Ralgdsl3, Ral guanine nucleotide dissociation stimulator like 3 in Rattus norvegicus

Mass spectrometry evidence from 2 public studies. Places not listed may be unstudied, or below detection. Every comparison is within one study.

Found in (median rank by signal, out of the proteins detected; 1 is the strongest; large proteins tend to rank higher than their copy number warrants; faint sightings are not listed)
cerebellum molecular layer — #2800 of 5100 (1 study)
cerebellar white matter — #3400 of 4900 (1 study)
INS-1E cells — #6300 of 10000 (1 study)

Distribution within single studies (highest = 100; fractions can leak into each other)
fractions of INS-1E cells: cytoplasm 100, whole 29

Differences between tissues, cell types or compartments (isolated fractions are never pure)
Rattus norvegicus INS-1E cells; cytoplasm vs total lysate: 2.4x higher (n=3)